Title: Igh – Igh protein in Mus musculus [Q58E61]

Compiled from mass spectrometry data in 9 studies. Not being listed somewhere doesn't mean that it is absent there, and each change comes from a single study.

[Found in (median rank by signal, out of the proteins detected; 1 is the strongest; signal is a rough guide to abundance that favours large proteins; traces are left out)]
- afferent mesenteric lymph — #110 of 330 (1 study)
- synovial fluid — #280 of 2000 (1 study)
- tendon — #440 of 2300 (1 study)
- efferent mesenteric lymph — #190 of 350 (1 study)
- adipose tissue — #1800 of 6500 (1 study)
- embryo — #1800 of 5700 (1 study)
- muscle — #2400 of 3500 (1 study)
- hippocampus — #3600 of 6700 (1 study)

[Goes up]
- splenic CD23+ B cells from mice, purified and stimulated in vitro; TLR9 ligand added vs none, in wild-type B cells stimulated with anti-IgM and anti-CD40: 2.7× (n=4)
- splenic CD23+ B cells from mice, purified and stimulated in vitro; TLR9 ligand added vs none, in Rock1 knockout B cells stimulated with anti-IgM and anti-CD40: 3.3× (n=4)

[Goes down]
- liver of adult mice; ACE2 knockout vs wild type: 1.6× (n=4)